Title: Clostridioides difficile Rubrerythrin (rbr1)

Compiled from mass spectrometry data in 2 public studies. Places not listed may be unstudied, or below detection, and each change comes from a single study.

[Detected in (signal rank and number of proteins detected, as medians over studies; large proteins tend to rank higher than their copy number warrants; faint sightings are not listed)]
cultured cells	no. 180 of 1900 (1 study)

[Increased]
spores vs vegetative cells, in spores of Clostridioides difficile 630 vs vegetative cells of Clostridioides difficile 630 grown in culture: 300-fold (n=3)

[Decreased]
co-culture with Agathobacter rectalis vs mono-culture, in Clostridioides difficile 630 grown anaerobically in mGAM medium: quantified only in mono-culture (n=4)